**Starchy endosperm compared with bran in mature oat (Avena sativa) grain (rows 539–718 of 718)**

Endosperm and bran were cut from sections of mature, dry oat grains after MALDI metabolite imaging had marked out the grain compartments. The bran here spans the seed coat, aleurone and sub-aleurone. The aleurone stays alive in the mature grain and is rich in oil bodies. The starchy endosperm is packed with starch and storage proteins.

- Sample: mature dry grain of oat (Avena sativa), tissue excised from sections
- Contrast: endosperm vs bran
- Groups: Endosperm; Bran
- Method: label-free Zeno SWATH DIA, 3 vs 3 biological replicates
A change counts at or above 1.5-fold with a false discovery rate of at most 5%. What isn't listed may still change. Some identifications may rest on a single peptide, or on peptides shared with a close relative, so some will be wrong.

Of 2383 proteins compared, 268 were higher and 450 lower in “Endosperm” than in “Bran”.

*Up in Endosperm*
- AAPC (Putative glucose-6-phosphate 1-epimerase) [Q40784] from Cenchrus ciliaris	1.6x, 3/3 agree, q=0.006
- PHOS34 (Universal stress protein PHOS34) [Q8L4N1] from Arabidopsis thaliana	1.6x, 3/3 agree, q=0.004
- MDAR3 (Monodehydroascorbate reductase 3, cytosolic) [Q652L6] from Oryza sativa	1.6x, 3/3 agree, q=0.004
- ACL1.3 (Acyl carrier protein 3, chloroplastic) [P15543] from Hordeum vulgare	1.6x, 3/3 agree, q=0.005
- Os03g0617900 (Probable N-acetyl-gamma-glutamyl-phosphate reductase, chloroplastic) [Q6AV34] from Oryza sativa	1.6x, 3/3 agree, q=0.03
- endoub (Uridylate-specific endoribonuclease B) [Q503V9] from Danio rerio	1.6x, 3/3 agree, q=0.05
- RE (Protein RETICULATA, chloroplastic) [B9DFK5] from Arabidopsis thaliana	1.6x, 3/3 agree, q=0.02
- RAP (Aspartic proteinase) [P42211] from Oryza sativa	1.5x, 3/3 agree, q=0.03
- KPYC (Pyruvate kinase, cytosolic isozyme) [Q42806] from Glycine max	1.5x, 3/3 agree, q=0.01
- GF14B (14-3-3-like protein GF14-B) [Q7XTE8] from Oryza sativa	1.5x, 3/3 agree, q=0.004
- ADK2 (Adenosine kinase 2) [Q9LZG0] from Arabidopsis thaliana	1.5x, 3/3 agree, q=0.006
- OsI_027940 (Uncharacterized protein OsI_027940) [P0C8Z0] from Oryza sativa	1.5x, 3/3 agree, q=0.01
- SBP1 (Selenium-binding protein 1) [O23264] from Arabidopsis thaliana	1.5x, 3/3 agree, q=0.004
- Ipo5 (Importin-5) [Q8BKC5] from Mus musculus	1.5x, 3/3 agree, q=0.007
- PGI1 (Glucose-6-phosphate isomerase 1, chloroplastic) [Q8H103] from Arabidopsis thaliana	1.5x, 3/3 agree, q=0.006
- SYQ (Glutamine--tRNA ligase) [P52780] from Lupinus luteus	1.5x, 3/3 agree, q=0.006
- ACT2 (Actin-2) [P0C539] from Oryza sativa	1.5x, 3/3 agree, q=0.03
- TPS7 (Probable alpha,alpha-trehalose-phosphate synthase [UDP-forming] 7) [Q9LMI0] from Arabidopsis thaliana	1.5x, 3/3 agree, q=0.009
- Os01g0760600 (Aspartate aminotransferase, cytoplasmic) [P37833] from Oryza sativa	1.5x, 3/3 agree, q=0.004
- AVESA.00001b.r3.4Ag0001810 (uncharacterized) [AVESA.00001b.r3.4Ag0001810.1]	1.5x, 3/3 agree, q=0.04
- HPR (Glycerate dehydrogenase HPR, peroxisomal) [Q9C9W5] from Arabidopsis thaliana	1.5x, 3/3 agree, q=0.05
- HSP70-4 (Heat shock 70 kDa protein 4) [Q9LHA8] from Arabidopsis thaliana	1.5x, 3/3 agree, q=0.02
- ARI8 (Probable E3 ubiquitin-protein ligase ARI8) [Q8W468] from Arabidopsis thaliana	1.5x, 3/3 agree, q=0.03
- PDR2 (Probable manganese-transporting ATPase PDR2) [Q9LT02] from Arabidopsis thaliana	1.5x, 3/3 agree, q=0.04
- CSN5 (COP9 signalosome complex subunit 5) [Q8H936] from Oryza sativa	1.5x, 3/3 agree, q=0.04
- AGL2 (Alpha-glucosidase 2) [Q9F234] from Bacillus thermoamyloliquefaciens	1.5x, 3/3 agree, q=0.004
- SYS (Serine--tRNA ligase) [O81983] from Helianthus annuus	1.5x, 3/3 agree, q=0.01
- PGDH1 (D-3-phosphoglycerate dehydrogenase 1, chloroplastic) [O49485] from Arabidopsis thaliana	1.5x, 3/3 agree, q=0.005

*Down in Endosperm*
- Mge1 (GrpE protein homolog 1, mitochondrial) [Q9FLP3] from Arabidopsis thaliana	2.4x, 3/3 agree, q=0.001
- MEG5 (Protein MATERNALLY EXPRESSED GENE 5) [Q6JB11] from Zea mays	2.4x, 3/3 agree, q=0.004
- HGO (Homogentisate 1,2-dioxygenase) [Q5VRH4] from Oryza sativa	2.4x, 3/3 agree, q=0.001
- ND2 (NADH-ubiquinone oxidoreductase chain 2) [O05000] from Arabidopsis thaliana	2.4x, 2/2 agree, q=0.03
- At2g20360 (NADH dehydrogenase [ubiquinone] 1 alpha subcomplex subunit 9, mitochondrial) [Q9SK66] from Arabidopsis thaliana	2.4x, 3/3 agree, q=0.002
- CCS (Copper chaperone for superoxide dismutase, chloroplastic) [Q7XTY9] from Oryza sativa	2.4x, 3/3 agree, q=0.006
- AGI (Root-specific lectin) [P15312] from Hordeum vulgare	2.4x, 3/3 agree, q=0.03
- Hpgd (15-hydroxyprostaglandin dehydrogenase [NAD(+)]) [O08699] from Rattus norvegicus	2.3x, 3/3 agree, q=0.01
- UXS1 (UDP-glucuronic acid decarboxylase 1) [Q8VZC0] from Arabidopsis thaliana	2.3x, 3/3 agree, q=0.03
- Os03g0790900 (Probable aldehyde oxidase 2) [Q852M1] from Oryza sativa	2.3x, 3/3 agree, q=0.0004
- SDH1 (Succinate dehydrogenase [ubiquinone] flavoprotein subunit, mitochondrial) [Q6ZDY8] from Oryza sativa	2.3x, 3/3 agree, q=0.0005
- CPA (N-carbamoylputrescine amidase) [Q93XI4] from Oryza sativa	2.3x, 3/3 agree, q=0.006
- Os06g0246500 (Pyruvate dehydrogenase E1 component subunit alpha-2, mitochondrial) [Q654V6] from Oryza sativa	2.3x, 3/3 agree, q=0.002
- SPAC1F5.03c (Putative oxidoreductase C1F5.03c) [Q10058] from Schizosaccharomyces pombe	2.3x, 3/3 agree, q=0.0009
- ATPA (ATP synthase subunit alpha, mitochondrial) [P12862] from Triticum aestivum	2.3x, 3/3 agree, q=0.0009
- COX6B-1 (Cytochrome c oxidase subunit 6b-1) [Q9S7L9] from Arabidopsis thaliana	2.3x, 3/3 agree, q=0.02
- MCCA (Methylcrotonoyl-CoA carboxylase subunit alpha, mitochondrial) [Q2QMG2] from Oryza sativa	2.3x, 3/3 agree, q=0.02
- DAHPS2 (Phospho-2-dehydro-3-deoxyheptonate aldolase 2, chloroplastic) [Q75W16] from Oryza sativa	2.3x, 3/3 agree, q=0.04
- At1g53240 (Malate dehydrogenase 1, mitochondrial) [Q9ZP06] from Arabidopsis thaliana	2.3x, 3/3 agree, q=0.0005
- AVESA.00001b.r3.6Dg0000858 (uncharacterized) [AVESA.00001b.r3.6Dg0000858.1]	2.2x, 3/3 agree, q=0.003
- ALDH22A1 (Aldehyde dehydrogenase 22A1) [Q0WSF1] from Arabidopsis thaliana	2.2x, 3/3 agree, q=0.02
- PNAA (Peptide-N4-(N-acetyl-beta-glucosaminyl)asparagine amidase A) [P81898] from Prunus dulcis	2.2x, 3/3 agree, q=0.003
- CML16 (Probable calcium-binding protein CML16) [Q5ZCK5] from Oryza sativa	2.2x, 2/2 agree, q=0.008
- H2B.2 (Histone H2B.2) [A2YWI3] from Oryza sativa	2.2x, 3/3 agree, q=0.03
- ATPA (ATP synthase subunit alpha, mitochondrial) [P0C520] from Oryza sativa	2.2x, 3/3 agree, q=0.0009
- HSP7M (Heat shock 70 kDa protein, mitochondrial) [Q01899] from Phaseolus vulgaris	2.2x, 3/3 agree, q=0.0009
- H2A2 (Histone H2A.2.1) [P02276] from Triticum aestivum	2.2x, 3/3 agree, q=0.02
- AIM32 (Altered inheritance of mitochondria protein 32) [Q6BPT6] from Debaryomyces hansenii	2.2x, 3/3 agree, q=0.003
- DJ1D (Protein DJ-1 homolog D) [Q9M8R4] from Arabidopsis thaliana	2.2x, 3/3 agree, q=0.001
- NIFU4 (NifU-like protein 4, mitochondrial) [Q9LIG6] from Arabidopsis thaliana	2.2x, 3/3 agree, q=0.04
- caz (RNA-binding protein cabeza) [Q27294] from Drosophila melanogaster	2.2x, 2/2 agree, q=0.03
- At2g45070 (Protein transport protein Sec61 subunit beta) [P38389] from Arabidopsis thaliana	2.2x, 3/3 agree, q=0.007
- AHASS2 (Acetolactate synthase small subunit 2, chloroplastic) [Q9FFF4] from Arabidopsis thaliana	2.2x, 3/3 agree, q=0.004
- ASA2 (Anthranilate synthase alpha subunit 2, chloroplastic) [Q9XJ29] from Oryza sativa	2.2x, 2/2 agree, q=0.03
- At3g13860 (Chaperonin CPN60-like 2, mitochondrial) [Q93ZM7] from Arabidopsis thaliana	2.2x, 3/3 agree, q=0.04
- HISN7 (Bifunctional phosphatase IMPL2, chloroplastic) [Q6NPM8] from Arabidopsis thaliana	2.2x, 3/3 agree, q=0.04
- THIC1 [THIC1_ARATH]	2.2x, 3/3 agree, q=0.0009
- At2g33220 (NADH dehydrogenase [ubiquinone] 1 alpha subcomplex subunit 13-B) [O49313] from Arabidopsis thaliana	2.1x, 2/2 agree, q=0.03
- MBD10 (Methyl-CpG-binding domain-containing protein 10) [Q9XI36] from Arabidopsis thaliana	2.1x, 3/3 agree, q=0.02
- ATPC (ATP synthase subunit gamma, mitochondrial) [P26360] from Ipomoea batatas	2.1x, 3/3 agree, q=0.003
- ACLB-1 (ATP-citrate synthase beta chain protein 1) [Q93VT8] from Oryza sativa	2.1x, 3/3 agree, q=0.01
- Os01g0505400 (2-hydroxyacyl-CoA lyase) [Q0JMH0] from Oryza sativa	2.1x, 3/3 agree, q=0.02
- SODCC.2 (Superoxide dismutase [Cu-Zn] 2) [O49044] from Mesembryanthemum crystallinum	2.1x, 3/3 agree, q=0.04
- At3g26720 (Alpha-mannosidase At3g26720) [P94078] from Arabidopsis thaliana	2.1x, 2/2 agree, q=0.02
- ATPO (ATP synthase subunit O, mitochondrial) [P22778] from Ipomoea batatas	2.1x, 3/3 agree, q=0.001
- TE2 (Acyl-coenzyme A thioesterase 2, chloroplastic) [S4TDL2] from Humulus lupulus	2.1x, 3/3 agree, q=0.02
- Os05g0125500 (Isovaleryl-CoA dehydrogenase, mitochondrial) [Q75IM9] from Oryza sativa	2.1x, 3/3 agree, q=0.003
- ADK-A (Adenylate kinase 3) [Q08479] from Oryza sativa	2.1x, 3/3 agree, q=0.0004
- TIM8 (Mitochondrial import inner membrane translocase subunit TIM8) [Q9XGY4] from Arabidopsis thaliana	2.1x, 3/3 agree, q=0.003
- CNX1 (Molybdopterin biosynthesis protein CNX1) [Q39054] from Arabidopsis thaliana	2.1x, 3/3 agree, q=0.008
- GAMMACA1 (Gamma carbonic anhydrase 1, mitochondrial) [Q9FWR5] from Arabidopsis thaliana	2.1x, 3/3 agree, q=0.03
- FER1 (Ferritin-1, chloroplastic) [P29036] from Zea mays	2.1x, 3/3 agree, q=0.004
- FUM1 (Fumarate hydratase 1, mitochondrial) [P93033] from Arabidopsis thaliana	2x, 3/3 agree, q=0.002
- COX5B-1 (Cytochrome c oxidase subunit 5b-1, mitochondrial) [Q9LW15] from Arabidopsis thaliana	2x, 3/3 agree, q=0.008
- CSY4 (Citrate synthase 4, mitochondrial) [P20115] from Arabidopsis thaliana	2x, 3/3 agree, q=0.0006
- GEM (GLABRA2 expression modulator) [Q8S8F8] from Arabidopsis thaliana	2x, 3/3 agree, q=0.004
- MIRO1 (Mitochondrial Rho GTPase 1) [Q8RXF8] from Arabidopsis thaliana	2x, 3/3 agree, q=0.002
- MPT3 (Mitochondrial phosphate carrier protein 3, mitochondrial) [Q9FMU6] from Arabidopsis thaliana	2x, 3/3 agree, q=0.001
- THA1 (Low-specificity L-threonine aldolase 1) [Q8RXU4] from Arabidopsis thaliana	2x, 3/3 agree, q=0.02
- VDAC2 (Mitochondrial outer membrane protein porin 2) [Q6L5I5] from Oryza sativa	2x, 3/3 agree, q=0.005
- TOM20 (Probable mitochondrial import receptor subunit TOM20) [A2WYG9] from Oryza sativa	2x, 2/2 agree, q=0.05
- H2B2 (Histone H2B.2) [P05621] from Triticum aestivum	2x, 3/3 agree, q=0.04
- LKR/SDH (Alpha-aminoadipic semialdehyde synthase) [Q9SMZ4] from Arabidopsis thaliana	2x, 3/3 agree, q=0.002
- At5g13200 (GEM-like protein 5) [Q9LYV6] from Arabidopsis thaliana	2x, 3/3 agree, q=0.004
- At2g21870 (Probable ATP synthase 24 kDa subunit, mitochondrial) [Q9SJ12] from Arabidopsis thaliana	2x, 3/3 agree, q=0.002
- SCPL51 (Serine carboxypeptidase-like 51) [Q67Y83] from Arabidopsis thaliana	2x, 3/3 agree, q=0.01
- IBR3 (Probable acyl-CoA dehydrogenase IBR3) [Q8RWZ3] from Arabidopsis thaliana	2x, 3/3 agree, q=0.03
- HXK6 (Hexokinase-6) [Q8LQ68] from Oryza sativa	2x, 2/2 agree, q=0.04
- GSTF11 (Glutathione S-transferase F11) [Q96324] from Arabidopsis thaliana	2x, 3/3 agree, q=0.03
- GRP1 (Glycine-rich RNA-binding protein) [Q03878] from Daucus carota	2x, 3/3 agree, q=0.008
- VDAC1 (Mitochondrial outer membrane porin) [P46274] from Triticum aestivum	1.9x, 3/3 agree, q=0.002
- Os07g0689300 (Lon protease homolog, mitochondrial) [Q69UZ3] from Oryza sativa	1.9x, 3/3 agree, q=0.01
- ALDH12A1 (Delta-1-pyrroline-5-carboxylate dehydrogenase 12A1, mitochondrial) [Q8VZC3] from Arabidopsis thaliana	1.9x, 3/3 agree, q=0.002
- LPD (Dihydrolipoyl dehydrogenase, mitochondrial) [P31023] from Pisum sativum	1.9x, 3/3 agree, q=0.007
- At5g52840 (Probable NADH dehydrogenase [ubiquinone] 1 alpha subcomplex subunit 5, mitochondrial) [Q9FLX7] from Arabidopsis thaliana	1.9x, 3/3 agree, q=0.006
- H2B1 (Histone H2B.1) [P30755] from Zea mays	1.9x, 3/3 agree, q=0.04
- LA1 (La protein 1) [Q93ZV7] from Arabidopsis thaliana	1.9x, 2/2 agree, q=0.04
- pds5b-b (Sister chromatid cohesion protein PDS5 homolog B-B) [Q5U241] from Xenopus laevis	1.9x, 3/3 agree, q=0.03
- AVESA.00001b.r3.1Cg0000042 (uncharacterized) [AVESA.00001b.r3.1Cg0000042.2]	1.9x, 3/3 agree, q=0.008
- NDUS1 (NADH dehydrogenase [ubiquinone] iron-sulfur protein 1, mitochondrial) [Q43644] from Solanum tuberosum	1.9x, 3/3 agree, q=0.008
- GET3A (ATPase GET3A) [Q949M9] from Arabidopsis thaliana	1.9x, 3/3 agree, q=0.004
- GDCSP (Glycine dehydrogenase (decarboxylating), mitochondrial) [O49954] from Solanum tuberosum	1.9x, 3/3 agree, q=0.03
- ATPB (ATP synthase subunit beta, mitochondrial) [Q01859] from Oryza sativa	1.9x, 3/3 agree, q=0.001
- CAHC (Carbonic anhydrase, chloroplastic) [P40880] from Hordeum vulgare	1.9x, 3/3 agree, q=0.02
- MTK1 (Methylthioribose kinase 1) [Q7XR61] from Oryza sativa	1.9x, 3/3 agree, q=0.002
- RAD23C (Ubiquitin receptor RAD23c) [Q84L31] from Arabidopsis thaliana	1.9x, 3/3 agree, q=0.03
- MPP (Mitochondrial-processing peptidase subunit alpha) [P29677] from Solanum tuberosum	1.9x, 3/3 agree, q=0.003
- qor (Quinone oxidoreductase) [P43903] from Pseudomonas aeruginosa	1.9x, 3/3 agree, q=0.001
- Rpp25l (Ribonuclease P protein subunit p25-like protein) [Q99JH1] from Mus musculus	1.9x, 3/3 agree, q=0.03
- ATP4 (ATP synthase subunit delta', mitochondrial) [Q40089] from Ipomoea batatas	1.9x, 3/3 agree, q=0.01
- At5g58090 (Glucan endo-1,3-beta-glucosidase 6) [Q93Z08] from Arabidopsis thaliana	1.9x, 3/3 agree, q=0.01
- GAMMACA2 (Gamma carbonic anhydrase 2, mitochondrial) [Q9C6B3] from Arabidopsis thaliana	1.9x, 3/3 agree, q=0.04
- ATPB (ATP synthase subunit beta, mitochondrial) [P19023] from Zea mays	1.8x, 3/3 agree, q=0.02
- ACOC [ACOC_ORYSJ]	1.8x, 3/3 agree, q=0.0007
- UCRI (Cytochrome b-c1 complex subunit Rieske, mitochondrial) [P49727] from Zea mays	1.8x, 3/3 agree, q=0.03
- GLN1-1 (Glutamine synthetase cytosolic isozyme 1-1) [P14656] from Oryza sativa	1.8x, 3/3 agree, q=0.004
- DAAT (D-amino-acid transaminase, chloroplastic) [Q8L493] from Arabidopsis thaliana	1.8x, 3/3 agree, q=0.04
- AGO1C (Protein argonaute 1C) [Q6K972] from Oryza sativa	1.8x, 3/3 agree, q=0.03
- UAM1 (UDP-arabinopyranose mutase 1) [Q8H8T0] from Oryza sativa	1.8x, 3/3 agree, q=0.002
- TSN (Translin) [P79769] from Gallus gallus	1.8x, 3/3 agree, q=0.04
- CYC1-2 (Cytochrome c1 2, heme protein, mitochondrial) [Q9FKS5] from Arabidopsis thaliana	1.8x, 3/3 agree, q=0.009
- Os02g0621700 (Succinate--CoA ligase [ADP-forming] subunit beta, mitochondrial) [Q6K9N6] from Oryza sativa	1.8x, 3/3 agree, q=0.001
- GST3 (Glutathione S-transferase 3) [P04907] from Zea mays	1.8x, 3/3 agree, q=0.008
- CCR1 (Cinnamoyl-CoA reductase 1) [A0A059TC02] from Petunia hybrida	1.8x, 3/3 agree, q=0.002
- At5g64460 (Phosphoglycerate mutase-like protein 1) [Q9FGF0] from Arabidopsis thaliana	1.8x, 3/3 agree, q=0.04
- yjbQ (UPF0047 protein YjbQ) [P0AF49] from Escherichia coli	1.8x, 3/3 agree, q=0.03
- Os08g0536000 (Pyruvate dehydrogenase E1 component subunit beta-1, mitochondrial) [Q6Z1G7] from Oryza sativa	1.8x, 3/3 agree, q=0.002
- UGD3 (UDP-glucose 6-dehydrogenase 3) [Q9AUV6] from Oryza sativa	1.8x, 3/3 agree, q=0.005
- HEMB (Delta-aminolevulinic acid dehydratase, chloroplastic) [Q5Z8V9] from Oryza sativa	1.8x, 3/3 agree, q=0.02
- SPAC29B12.11c (UPF0664 stress-induced protein C29B12.11c) [O14032] from Schizosaccharomyces pombe	1.8x, 3/3 agree, q=0.01
- DJ1B (Protein DJ-1 homolog B) [Q9MAH3] from Arabidopsis thaliana	1.8x, 3/3 agree, q=0.002
- CPK12 (Calcium-dependent protein kinase 12) [Q7XSQ5] from Oryza sativa	1.8x, 2/2 agree, q=0.04
- ILL1 (IAA-amino acid hydrolase ILR1-like 1) [Q84XG9] from Oryza sativa	1.8x, 3/3 agree, q=0.01
- At2g39795 (Uncharacterized protein At2g39795, mitochondrial) [Q8W487] from Arabidopsis thaliana	1.8x, 3/3 agree, q=0.02
- AVESA.00001b.r3.1Ag0001324 (uncharacterized) [AVESA.00001b.r3.1Ag0001324.1]	1.8x, 3/3 agree, q=0.02
- HXK5 (Hexokinase-5) [Q5W676] from Oryza sativa	1.7x, 3/3 agree, q=0.008
- SD16 (Receptor-like serine/threonine-protein kinase SD1-6) [Q9S972] from Arabidopsis thaliana	1.7x, 3/3 agree, q=0.004
- HSP18.6 (18.6 kDa class III heat shock protein) [Q6K7E9] from Oryza sativa	1.7x, 3/3 agree, q=0.02
- atpA (ATP synthase subunit alpha, chloroplastic) [A8Y9G7] from Agrostis stolonifera	1.7x, 3/3 agree, q=0.004
- TPR3 (Protein TPR3) [Q10NY2] from Oryza sativa	1.7x, 3/3 agree, q=0.04
- SFGH (S-formylglutathione hydrolase) [Q8LAS8] from Arabidopsis thaliana	1.7x, 3/3 agree, q=0.03
- HEXO3 (Beta-hexosaminidase 3) [Q8L7S6] from Arabidopsis thaliana	1.7x, 3/3 agree, q=0.04
- CBP3 (Serine carboxypeptidase 3) [P21529] from Hordeum vulgare	1.7x, 3/3 agree, q=0.04
- IAA (Alpha-amylase/trypsin inhibitor) [P16969] from Hordeum vulgare	1.7x, 3/3 agree, q=0.01
- KAS2 (3-oxoacyl-[acyl-carrier-protein] synthase II, chloroplastic) [Q9C9P4] from Arabidopsis thaliana	1.7x, 3/3 agree, q=0.04
- APS2 (ATP sulfurylase 2) [Q43870] from Arabidopsis thaliana	1.7x, 3/3 agree, q=0.05
- Os01g0270100 (Cysteine proteinase inhibitor 12) [Q0JNR2] from Oryza sativa	1.7x, 3/3 agree, q=0.01
- EIF5 (Eukaryotic translation initiation factor 5) [P55876] from Zea mays	1.7x, 3/3 agree, q=0.05
- AMPD (Probable AMP deaminase) [Q84NP7] from Oryza sativa	1.7x, 3/3 agree, q=0.03
- GRXC6 (Glutaredoxin-C6) [P55142] from Oryza sativa	1.7x, 3/3 agree, q=0.004
- GRXC8 (Glutaredoxin-C8) [Q0DAE4] from Oryza sativa	1.6x, 3/3 agree, q=0.01
- ASMT1 (Acetylserotonin O-methyltransferase 1) [Q6EPG8] from Oryza sativa	1.6x, 3/3 agree, q=0.02
- GLYM (Serine hydroxymethyltransferase, mitochondrial) [P50433] from Solanum tuberosum	1.6x, 3/3 agree, q=0.02
- NIT4 (Bifunctional nitrilase/nitrile hydratase NIT4) [Q6H849] from Oryza sativa	1.6x, 3/3 agree, q=0.04
- CYSKP (Cysteine synthase, chloroplastic/chromoplastic) [O81155] from Solanum tuberosum	1.6x, 3/3 agree, q=0.04
- UXS6 (UDP-glucuronic acid decarboxylase 6) [Q9ZV36] from Arabidopsis thaliana	1.6x, 3/3 agree, q=0.02
- Os07g0281700 (Putative aldehyde oxidase-like protein) [Q6Z351] from Oryza sativa	1.6x, 3/3 agree, q=0.006
- BAG7 (BAG family molecular chaperone regulator 7) [Q9LVA0] from Arabidopsis thaliana	1.6x, 3/3 agree, q=0.03
- B0616E02-H0507E05.7 (Arginase 1, mitochondrial) [B8AU84] from Oryza sativa	1.6x, 3/3 agree, q=0.02
- EMH2 (Em protein H2) [Q08000] from Triticum aestivum	1.6x, 3/3 agree, q=0.05
- PHB1 (Prohibitin-1, mitochondrial) [O49460] from Arabidopsis thaliana	1.6x, 3/3 agree, q=0.01
- AGT2 (Alanine--glyoxylate aminotransferase 2 homolog 1, mitochondrial) [Q940M2] from Arabidopsis thaliana	1.6x, 3/3 agree, q=0.004
- G6PDH (Glucose-6-phosphate 1-dehydrogenase, cytoplasmic isoform) [P37830] from Solanum tuberosum	1.6x, 3/3 agree, q=0.02
- sti1 (Heat shock protein sti1 homolog) [Q9USI5] from Schizosaccharomyces pombe	1.6x, 3/3 agree, q=0.02
- AT5 (Acyl transferase 5) [Q0DJH7] from Oryza sativa	1.6x, 3/3 agree, q=0.007
- TCEA2 (Tuliposide A-converting enzyme 2, chloroplastic) [I4DST9] from Tulipa gesneriana	1.6x, 3/3 agree, q=0.03
- NUDT3 (Nudix hydrolase 3) [Q8L831] from Arabidopsis thaliana	1.5x, 3/3 agree, q=0.04
- PHB3 (Prohibitin-3, mitochondrial) [O04331] from Arabidopsis thaliana	1.5x, 3/3 agree, q=0.01
- Khsrp (Far upstream element-binding protein 2) [Q3U0V1] from Mus musculus	1.5x, 3/3 agree, q=0.04
- plaa2 (Exopolygalacturonase) [Q6H9K0] from Platanus acerifolia	1.5x, 2/2 agree, q=0.01
- DBB1 (DNA damage-binding protein 1) [Q6L4S0] from Oryza sativa	1.5x, 3/3 agree, q=0.03
- ANTA (Anthocyanin 5-aromatic acyltransferase) [Q9ZWR8] from Gentiana triflora	1.5x, 3/3 agree, q=0.03